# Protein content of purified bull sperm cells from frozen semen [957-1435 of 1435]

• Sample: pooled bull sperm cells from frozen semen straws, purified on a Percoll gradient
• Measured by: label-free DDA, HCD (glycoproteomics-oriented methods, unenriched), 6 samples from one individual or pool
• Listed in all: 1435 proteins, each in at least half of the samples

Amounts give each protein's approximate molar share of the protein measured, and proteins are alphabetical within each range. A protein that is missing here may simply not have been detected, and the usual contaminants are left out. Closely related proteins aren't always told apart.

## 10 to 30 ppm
A0A3Q1LHS9 (ADAM metallopeptidase domain 29); A0A3Q1ME15 (Uncharacterized protein); A0A3Q1MVV1 (Nicotinamide-nucleotide adenylyltransferase); A0A3Q1NCK5 (Peptidase S1 domain-containing protein); A0A3Q1ND33 (Uncharacterized protein); ABCB8 (ATP binding cassette subfamily B member 8); ABHD16A (Alpha/beta hydrolase domain-containing protein 16A); ACACB (Acetyl-CoA carboxylase); ACOT7 (Acyl-CoA thioesterase 7); ACSL3 (Acyl-CoA synthetase long chain family member 3); ADAM3A (ADAM metallopeptidase domain 3A (cyritestin 1)); ADPRS (ADP-ribosylhydrolase ARH3); AHCY (Adenosylhomocysteinase); ALDH5A1 (Succinate-semialdehyde dehydrogenase).
ANKEF1 (Ankyrin repeat and EF-hand domain containing 1); ANKRD45 (Ankyrin repeat domain 45); ARIH2 (RBR-type E3 ubiquitin transferase); ARL3 (ADP-ribosylation factor-like protein 3); ARMH1 (Armadillo-like helical domain containing protein 1); ART3 (NAD(P)(+)--arginine ADP-ribosyltransferase); ATP11C (Phospholipid-transporting ATPase); ATP2B4 (Plasma membrane calcium-transporting ATPase 4); ATP6AP1 (V-type proton ATPase subunit S1); BAG6 (BCL2-associated athanogene 6); BCAP29 (B-cell receptor-associated protein 29); BHMT (Betaine--homocysteine S-methyltransferase 1); BLMH (Bleomycin hydrolase); CATIP (Ciliosis associated TTC17 interacting protein).
CBR4 (3-oxoacyl-[acyl-carrier-protein] reductase); CCDC189 (Coiled-coil domain containing 189); CCDC38 (Coiled-coil domain containing 38); CCDC40 (Coiled-coil domain containing 40); CCDC96 (CCDC96 protein); CDC34 (Cell division cycle 34, ubiqiutin conjugating enzyme); CDC37 (Hsp90 co-chaperone Cdc37); CENPA (Histone H3-like centromeric protein A); CEP135 (Centrosomal protein 135); CEP70 (Centrosomal protein of 70 kDa); CFAP206 (Cilia- and flagella-associated protein 206); CFAP251 (Cilia and flagella associated protein 251); CFAP299 (Cilia- and flagella-associated protein 299); CFAP99 (Cilia and flagella associated protein 99).
CKB (Creatine kinase B-type); CLGN (Calmegin); CLMN (Calmin); CLTA (Clathrin light chain A); COPS4 (COP9 signalosome complex subunit 4); COTL1 (Coactosin-like protein); CPPED1 (Serine/threonine-protein phosphatase CPPED1); CSNKA2IP (Casein kinase 2 subunit alpha interacting protein); CSTB (Cystatin-B); CUTC (Copper homeostasis protein cutC homolog); CYB5R2 (Cytochrome-b5 reductase); DARS1 (Aspartate--tRNA ligase, cytoplasmic); DAZAP1 (DAZ associated protein 1); DCUN1D1 (DCN1-like protein).
DHDH (Trans-1,2-dihydrobenzene-1,2-diol dehydrogenase); DHRS7B (Dehydrogenase/reductase SDR family member 7B); DNAH1 (Dynein axonemal heavy chain 1); DNAH10 (Dynein axonemal heavy chain 10); DNAH2 (Dynein axonemal heavy chain 2); DNAH3 (Dynein axonemal heavy chain 3); DNAH6 (Dynein axonemal heavy chain 6); DNAI3 (Dynein axonemal intermediate chain 3); DNAI4 (Dynein axonemal intermediate chain 4); DNAJB1 (DnaJ homolog subfamily B member 1); DNAJC11 (DnaJ homolog subfamily C member 11); DRC7 (Dynein regulatory complex subunit 7); ECH1 (Enoyl-CoA hydratase 1); EFNA1 (Ephrin-A1).
EIF5A (Eukaryotic translation initiation factor 5A-1); ENO4 (2-phospho-D-glycerate hydro-lyase); ENTPD1 (Ectonucleoside triphosphate diphosphohydrolase 1); ESD (S-formylglutathione hydrolase); EVI5L (EVI5L protein); F1N7P3 (EF-hand domain-containing protein); FABP5 (Fatty acid-binding protein 5); FAM170B (Family with sequence similarity 170 member B); FAM221B (Family with sequence similarity 221 member B); FUCA1 (Tissue alpha-L-fucosidase); GDE1 (Glycerophosphodiester phosphodiesterase 1); GET4 (Golgi to ER traffic protein 4 homolog); GLIPR1L2 (GLIPR1 like 2); GLUD1 (Glutamate dehydrogenase 1, mitochondrial).
GOT1L1 (Putative aspartate aminotransferase, cytoplasmic 2); GPX3 (Glutathione peroxidase 3); GSK3B (Glycogen synthase kinase-3 beta); GSTT1 (Glutathione S-transferase theta-1); H1-9 (H1.9 linker histone); HDHD5 (Haloacid dehalogenase like hydrolase domain containing 5); HINT3 (Adenosine 5'-monophosphoramidase HINT3); HSPA8 (Heat shock cognate 71 kDa protein); IGF2 (Insulin-like growth factor II); IMPA1 (Inositol monophosphatase 1); IQCA1L (IQ motif containing with AAA domain 1 like); IQCD (Dynein regulatory complex protein 10); IQUB (IQ motif and ubiquitin domain containing); KPNA4 (Importin subunit alpha).
LACTB (LACTB protein); LACTB2 (Endoribonuclease LACTB2); LEMD1 (LEM domain containing 1); LETM2 (Leucine zipper and EF-hand containing transmembrane protein 2); LETMD1 (LETM1 domain-containing protein 1); LEXM (Lymphocyte expansion molecule); LIN7A (Protein lin-7 homolog A); LMNA (Lamin A/C); LMNTD1 (Lamin tail domain containing 1); LOC101907137 (Uncharacterized protein); LOC112442231 (NTR domain-containing protein); LOC112447830 (Uncharacterized protein); LOC112448833 (S-phase kinase-associated protein 1); LOC514189 (CMD domain-containing protein).
LOC515755 (Transporter); LOC527795 (Peptidase S1 domain-containing protein); LOC531692 (Cystatin domain-containing protein); LOC617486 (Protein pitchfork); LRRD1 (Leucine rich repeats and death domain containing 1); MAOA (Amine oxidase [flavin-containing] A); MARCHF10 (Membrane associated ring-CH-type finger 10); MCCC1 (Methylcrotonoyl-CoA carboxylase 1); MCCC2 (Methylcrotonoyl-CoA carboxylase 2); MDH1B (Putative malate dehydrogenase 1B); METTL27 (Methyltransferase like 27); MMAA (MMAA protein); MORN5 (MORN repeat-containing protein 5); MSLN (Mesothelin).
MT-ND4 (NADH-ubiquinone oxidoreductase chain 4); MTX2 (MTX2 protein); MYO5A (Myosin VA); NANS (N-acetylneuraminate synthase); NAPA (Alpha-soluble NSF attachment protein); ND5 (NADH-ubiquinone oxidoreductase chain 5); NEB (Nebulin); NIF3L1 (NIF3-like protein 1); NME2 (Nucleoside diphosphate kinase B); NMNAT1 (Nicotinamide/nicotinic acid mononucleotide adenylyltransferase 1); NUCB1 (Nucleobindin-1); NUP155 (Nucleoporin 155); NUP54 (Nucleoporin 54kDa); NUP58 (NUPL1 protein).
NUP62 (Nucleoporin 62); NUP93 (Nuclear pore complex protein Nup93); OTUB1 (Ubiquitin thioesterase); PARL (Presenilin-associated rhomboid-like protein, mitochondrial); PCCB (Propionyl-CoA carboxylase beta chain, mitochondrial); PCYT1A (Phosphate cytidylyltransferase 1, choline, alpha); PDCL2 (Phosducin-like protein 2); PDE6D (Retinal rod rhodopsin-sensitive cGMP 3',5'-cyclic phosphodiesterase subunit delta); PDHA1 (Pyruvate dehydrogenase E1 component subunit alpha, somatic form, mitochondrial); PGAM1 (Phosphoglycerate mutase 1); PGD (6-phosphogluconate dehydrogenase, decarboxylating); PHTF1 (Protein PHTF1); PITPNA (Phosphatidylinositol transfer protein alpha isoform); PMPCB (Mitochondrial-processing peptidase subunit beta).
PPIL6 (Probable inactive peptidyl-prolyl cis-trans isomerase-like 6); PPM1A (Protein phosphatase 1A); PPP1R7 (Protein phosphatase 1 regulatory subunit 7); PPP2CB (Serine/threonine-protein phosphatase 2A catalytic subunit beta isoform); PPP2R5A (Serine/threonine-protein phosphatase 2A 56 kDa regulatory subunit); PRDX6 (Peroxiredoxin-6); PRKAR1B (Protein kinase cAMP-dependent type I regulatory subunit beta); PRR14L (Phosphatidylserine decarboxylase proenzyme, mitochondrial); PRSS37 (Probable inactive serine protease 37); PRSS45 (Serine protease 45); PSAP (Prosaposin); PSMA7 (Proteasome subunit alpha type-7); PSMC4 (26S proteasome AAA-ATPase subunit RPT3); PSMC6 (26S proteasome regulatory subunit 10B).
PSMD1 (26S proteasome non-ATPase regulatory subunit 1); PSMD2 (26S proteasome non-ATPase regulatory subunit 2); PSMD3 (26S proteasome non-ATPase regulatory subunit 3); PSMD4 (26S proteasome non-ATPase regulatory subunit 4); PSMD7 (26S proteasome non-ATPase regulatory subunit 7); PTRH2 (Peptidyl-tRNA hydrolase 2, mitochondrial); Q2NKZ5 (Probable cystatin-15); QDPR (Dihydropteridine reductase); QSOX1 (Sulfhydryl oxidase); RAB5C (Ras-related protein Rab-5C); RAB8A (Ras-related protein Rab-8A); RAE1 (mRNA export factor); RCN1 (Reticulocalbin 1); RCN2 (Reticulocalbin 2).
RDH14 (Retinol dehydrogenase 14); RNASE6 (Ribonuclease K6); RNH1 (Ribonuclease inhibitor); SAMD15 (Sterile alpha motif domain containing 15); SAR1A (Small COPII coat GTPase SAR1A); SAR1B (Small COPII coat GTPase SAR1B); SARS1 (Serine--tRNA ligase, cytoplasmic); SARS2 (Serine--tRNA ligase, mitochondrial); SCAMP2 (Secretory carrier-associated membrane protein); SEC11A (Signal peptidase complex catalytic subunit SEC11A); SERAC1 (Protein SERAC1); SH3GLB1 (Endophilin-B1); SIRT5 (NAD-dependent protein deacylase sirtuin-5, mitochondrial); SLC25A11 (Mitochondrial 2-oxoglutarate/malate carrier protein).
SLC25A22 (Mitochondrial glutamate carrier 1); SLC25A5 (ADP/ATP translocase); SMG8 (Protein SMG8); SMIM11 (Small integral membrane protein 11); SPAG16 (Uncharacterized protein); SPAG17 (Sperm associated antigen 17); SPATA17 (Spermatogenesis associated 17); SPCS3 (Signal peptidase complex subunit 3); SPEM2 (SPEM family member 2); SPOCK1 (SPARC (osteonectin), cwcv and kazal like domains proteoglycan 1); STIP1 (Stress-induced-phosphoprotein 1); STKLD1 (Serine/threonine kinase like domain containing 1); STX12 (STX12 protein); STYXL1 (STYXL1 protein).
TALDO1 (Transaldolase); TEX45 (Testis expressed 45); THEGL (Theg spermatid protein like); THNSL1 (Threonine synthase like 1); THOP1 (Thimet oligopeptidase); TIMM50 (Mitochondrial import inner membrane translocase subunit TIM50); TNP2 (Nuclear transition protein 2); TRIM42 (Tripartite motif containing 42); TSKS (Testis specific serine kinase substrate); TXNRD1 (Thioredoxin reductase 1, cytoplasmic); UBXN6 (UBX domain-containing protein 6); UCHL5 (Ubiquitin carboxyl-terminal hydrolase isozyme L5); VAPB (Vesicle-associated membrane protein-associated protein B); VIM (Vimentin).
WDR64 (WD repeat domain 64); XPNPEP3 (X-prolyl aminopeptidase 3); XPO1 (Exportin 1); XPO7 (Exportin 7); YPEL2 (Protein yippee-like 2); ZMYND12 (Zinc finger MYND-type containing 12); ZNRD2 (Zinc ribbon domain containing 2).

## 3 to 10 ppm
ABCA3 (ATP binding cassette subfamily A member 3); ABHD11 (Protein ABHD11); ADGB (Androglobin); AGRN (Agrin); AKR7A2 (Aldo-keto reductase family 7 member A2); ALDH6A1 (Methylmalonate-semialdehyde dehydrogenase [acylating], mitochondrial); AMZ2 (Archaelysin family metallopeptidase 2); APRT (Adenine phosphoribosyltransferase); ASAH1 (Ceramidase); ATIC (Bifunctional purine biosynthesis protein ATIC); ATP1A1 (Sodium/potassium-transporting ATPase subunit alpha); ATP2A2 (Calcium-transporting ATPase); ATP6V1C1 (V-type proton ATPase subunit C 1); ATP8B3 (Phospholipid-transporting ATPase); AXDND1 (Axonemal dynein light chain domain containing 1); B2M (Beta-2-microglobulin); B4GALT4 (Beta-1,4-galactosyltransferase 4); BASP1 (Brain acid soluble protein 1); BCL2L13 (BCL2 like 13); BPHL (Biphenyl hydrolase like); C11H2orf81 (Chromosome 11 C2orf81 homolog); C12H13orf46 (Chromosome 12 C13orf46 homolog); C26H10orf120 (Chromosome 26 C10orf120 homolog); C2CD6 (C2 calcium dependent domain containing 6); C2H2orf33 (Mitochondrial fission factor); CALR (Calreticulin); CANX (Calnexin); CCDC146 (Coiled-coil domain containing 146); CCDC180 (Coiled-coil domain containing 180).
CCHCR1 (Alpha-helical coiled-coil rod protein); CFAP221 (Cilia and flagella associated protein 221); CFAP61 (Cilia and flagella associated protein 61); CFAP74 (Cilia and flagella associated protein 74); CHDH (Choline dehydrogenase); CILP2 (Cartilage intermediate layer protein 2); CNBD2 (Cyclic nucleotide binding domain containing 2); CNTLN (Centlein); COPS3 (COP9 signalosome complex subunit 3); COPS5 (COP9 signalosome subunit 5); CPD (Carboxypeptidase D); CPTP (Ceramide-1-phosphate transfer protein); CYB5R3 (NADH-cytochrome b5 reductase); DCAF7 (DDB1 and CUL4 associated factor 7); DCTN2 (Dynactin subunit 2); DCTN6 (Dynactin subunit 6); DDB1 (DNA damage-binding protein 1); DKKL1 (Dickkopf like acrosomal protein 1); DNAJA2 (DnaJ homolog subfamily A member 2); DNAJC19 (Mitochondrial import inner membrane translocase subunit TIM14); DPP3 (Dipeptidyl peptidase 3); DTYMK (dTMP kinase); EFCAB5 (EF-hand calcium binding domain 5); EFR3A (EFR3 homolog A); EIF2S3 (Eukaryotic translation initiation factor 2 subunit 3); EZR (Ezrin); FER (Tyrosine-protein kinase); FLAD1 (FAD synthase); G3N2F5 (Calponin-homology (CH) domain-containing protein).
GALM (Galactose mutarotase); GDI2 (Rab GDP dissociation inhibitor beta); GLMN (Glomulin, FKBP associated protein); GPR161 (G protein-coupled receptor 161); GRHPR (Glyoxylate and hydroxypyruvate reductase); GRK3 (G protein-coupled receptor kinase 3); GSTM2 (Glutathione transferase); GSTM4 (Glutathione transferase); HDAC11 (Histone deacetylase 11); HEXA (Beta-hexosaminidase subunit alpha); HNRNPA2B1 (Heterogeneous nuclear ribonucleoproteins A2/B1); HYOU1 (Hypoxia up-regulated 1); IPO4 (IPO4 protein); IQGAP1 (IQ motif containing GTPase activating protein 1); ISCU (Iron-sulfur cluster assembly enzyme); ITM2B (Integral membrane protein 2); ITPRIPL1 (ITPRIP like 1); IVD (Butyryl-CoA dehydrogenase); KIFC3 (Kinesin-like protein); L2HGDH (L-2-hydroxyglutarate dehydrogenase, mitochondrial); LCP1 (Lymphocyte cytosolic protein 1); LDHB (L-lactate dehydrogenase); LGALSL (Galectin); LOC112442305 (ASH domain-containing protein); LOC504511 (Nucleoside-diphosphate kinase); LOC507756 (NAD(P)(+)--arginine ADP-ribosyltransferase); LOC518224 (Membrane cofactor protein); LOC522334 (T-complex 11 family, X-linked 2); LOC526787 (Uncharacterized protein).
LOC615258 (Mitochondrial adenyl nucleotide antiporter SLC25A24); LRCOL1 (Uncharacterized protein); LRGUK (Leucine rich repeats and guanylate kinase domain containing); LRRC43 (Leucine rich repeat containing 43); LRRC71 (Leucine rich repeat containing 71); LRRC9 (Leucine rich repeat containing 9); LRRCC1 (Leucine rich repeat and coiled-coil centrosomal protein 1); MACROD1 (ADP-ribose glycohydrolase MACROD1); MARCHF5 (E3 ubiquitin-protein ligase MARCHF5); ME1 (Malic enzyme); MECR (Enoyl-[acyl-carrier-protein] reductase, mitochondrial); MIPEP (Mitochondrial intermediate peptidase); MMAB (Corrinoid adenosyltransferase); MTX1 (Metaxin-1); MYCBPAP (MYCBP associated protein); NGF (Beta-nerve growth factor); NOXRED1 (NADP dependent oxidoreductase domain containing 1); NPEPPS (Aminopeptidase); NT5E (5'-nucleotidase); NUCB2 (Nucleobindin 2); ODF3B (Outer dense fiber of sperm tails 3B); OSBP2 (Oxysterol-binding protein); P4HB (Protein disulfide-isomerase); PA2G4 (Proliferation-associated 2G4); PC (Pyruvate carboxylase, mitochondrial); PCCA (Propionyl-CoA carboxylase subunit alpha); PCSK4 (Proprotein convertase subtilisin/kexin type 4); PDGFA (Platelet-derived growth factor subunit A); PDIA6 (Protein disulfide-isomerase A6).
PDILT (Protein disulfide isomerase like, testis expressed); PDK2 (Protein-serine/threonine kinase); PDP1 ([Pyruvate dehydrogenase [acetyl-transferring]]-phosphatase 1, mitochondrial); PDPR (Pyruvate dehydrogenase phosphatase regulatory subunit, mitochondrial); PHF7 (PHD finger protein 7); PKD2L2 (Polycystic kidney disease 2-like 2); PLCD4 (Phosphoinositide phospholipase C); PLPP1 (Lipid phosphate phosphohydrolase 1); PMFBP1 (Polyamine modulated factor 1 binding protein 1); PNLIPRP1 (Triacylglycerol lipase); PPME1 (Protein phosphatase methylesterase 1); PRSS58 (Probable inactive serine protease 58); PSEN1 (Presenilin); PSMC1 (Proteasome 26S subunit, ATPase 1); PSMD6 (26S proteasome non-ATPase regulatory subunit 6); RP2 (Protein XRP2); RPIA (Ribose-5-phosphate isomerase); RPL3 (60S ribosomal protein L3); RPLP0 (Large ribosomal subunit protein uL10); RPS2 (40S ribosomal protein S2); RSPH10B (Radial spoke head 10 homolog B); RTCB (RNA-splicing ligase RtcB homolog); SBDS (Ribosome maturation protein SBDS); SERPINA5 (Plasma serine protease inhibitor); SH3GL3 (SH3 domain containing GRB2 like 3, endophilin A3); SIAE (Sialic acid acetylesterase); SLC25A10 (Uncharacterized protein); SLC25A19 (Mitochondrial thiamine pyrophosphate carrier); SLC25A35 (SLC25A35 protein).
SLC25A41 (Mitochondrial carrier protein SCaMC-3L); SLC26A8 (Testis anion transporter 1); SLCO6A1 (Solute carrier organic anion transporter family member); SLFNL1 (Schlafen like 1); SMPDL3A (Cyclic GMP-AMP phosphodiesterase SMPDL3A); SPCS2 (Signal peptidase complex subunit 2); SRPK2 (SRSF protein kinase 2); STOM (STOM protein); TBCB (Tubulin-folding cofactor B); TCN2 (Transcobalamin-2); TEX52 (Testis expressed 52); TIMM44 (Mitochondrial import inner membrane translocase subunit TIM44); TOMM20 (Mitochondrial import receptor subunit TOM20 homolog); TPP1 (Tripeptidyl aminopeptidase); TSGA13 (Testis-specific gene 13 protein); TSPAN6 (Tetraspanin-6); TXNL1 (Thioredoxin like 1); TXNRD3 (Thioredoxin-disulfide reductase); UBE2J1 (Ubiquitin conjugating enzyme E2 J1); USP7 (Ubiquitin carboxyl-terminal hydrolase 7); WDR77 (Methylosome protein WDR77); WFDC3 (WAP four-disulfide core domain 3); YBX2 (Y-box binding protein 2); YWHAH (14-3-3 protein eta); ZC2HC1B (Zinc finger C2HC domain-containing protein 1B).

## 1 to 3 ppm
A0A3Q1LPJ9 (ADAM metallopeptidase domain 20); A0A3Q1MU09 (Uncharacterized protein); ACLY (ATP-citrate synthase); ACO1 (Citrate hydro-lyase); ADCK5 (AarF domain containing kinase 5); ADSS1 (Adenylosuccinate synthetase isozyme 1); AIFM1 (Apoptosis inducing factor mitochondria associated 1); AP1B1 (AP complex subunit beta); APEH (Acylamino-acid-releasing enzyme); ARF4 (ADP-ribosylation factor 4); ARG2 (Arginase); ASPH (Aspartyl/asparaginyl beta-hydroxylase); BIN2 (Bridging integrator 2); BTBD16 (BTB/POZ domain-containing protein 16); C22H3orf20 (Chromosome 22 C3orf20 homolog); CABCOCO1 (Ciliary associated calcium binding coiled-coil 1); CCDC178 (Coiled-coil domain containing 178).
CCDC77 (Coiled-coil domain containing 77); CFAP92 (Cilia and flagella associated protein 92 (putative)); COASY (Coenzyme A synthase); CSE1L (Chromosome segregation 1-like protein); DHRS11 (Dehydrogenase/reductase SDR family member 11); DHTKD1 (Oxoglutarate dehydrogenase (succinyl-transferring)); E1BE16 (Uncharacterized protein); ERLIN2 (Erlin-2); ERO1B (Endoplasmic reticulum oxidoreductase 1 beta); FLNB (Filamin B); FN1 (Fibronectin); GAA (Lysosomal alpha-glucosidase); GLYCTK (Glycerate kinase); HNRNPK (Heterogeneous nuclear ribonucleoprotein K); IQANK1 (Ankyrin_rpt-contain_dom domain-containing protein); KIF23 (Kinesin-like protein); KPNB1 (Karyopherin subunit beta 1).
LRRC59 (Leucine-rich repeat-containing protein 59); MTHFD1L (Monofunctional C1-tetrahydrofolate synthase, mitochondrial); MTRES1 (Mitochondrial transcription rescue factor 1); NAA11 (N-alpha-acetyltransferase 11, NatA catalytic subunit); NSFL1C (NSFL1 cofactor p47); NUP205 (Nucleoporin 205); NUP98 (Nuclear pore complex protein Nup96); OPLAH (5-oxoprolinase); PDE10A (Phosphodiesterase); PGM1 (Phosphoglucomutase-1); PGS1 (CDP-diacylglycerol--glycerol-3-phosphate 3-phosphatidyltransferase, mitochondrial); PLA2G6 (Phospholipase A(2)); PPM1B (Protein phosphatase 1B); PPP1R36 (Protein phosphatase 1 regulatory subunit 36); PPP2R5C (Serine/threonine-protein phosphatase 2A 56 kDa regulatory subunit); PRKCSH (Glucosidase 2 subunit beta); RAB10 (RAB10 protein).
RAK2 (Inactive ribonuclease-like protein 9); RPL4 (Large ribosomal subunit protein uL4); SLC25A40 (Mitochondrial glutathione transporter SLC25A40); SPG7 (SPG7 matrix AAA peptidase subunit, paraplegin); STK33 (Serine/threonine-protein kinase 33); STUB1 (STIP1 homology and U-box containing protein 1); TRIM36 (Tripartite motif containing 36); TRIM45 (E3 ubiquitin-protein ligase TRIM45); UBA1 (Ubiquitin-activating enzyme E1); VARS1 (Valine--tRNA ligase); VCL (Metavinculin); WDR1 (WD repeat-containing protein 1).

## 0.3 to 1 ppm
ACTR3 (Actin-like protein 3); BBOF1 (Basal body-orientation factor 1); COPG2 (Coatomer subunit gamma-2); DCTN1 (Dynactin subunit 1); DLEC1 (DLEC1 cilia and flagella associated protein); GLG1 (Golgi apparatus protein 1); LOC101904413 (Polycystin family receptor for egg jelly); RPN1 (Dolichyl-diphosphooligosaccharide--protein glycosyltransferase subunit 1); SLIT2 (Slit guidance ligand 2); SUGT1 (Protein SGT1 homolog); TBCD (Tubulin-specific chaperone D); TPM1 (Tropomyosin alpha-1 chain); TTC6 (Tetratricopeptide repeat domain 6); UBR4 (Ubiquitin protein ligase E3 component n-recognin 4); VWA8 (von Willebrand factor A domain containing 8).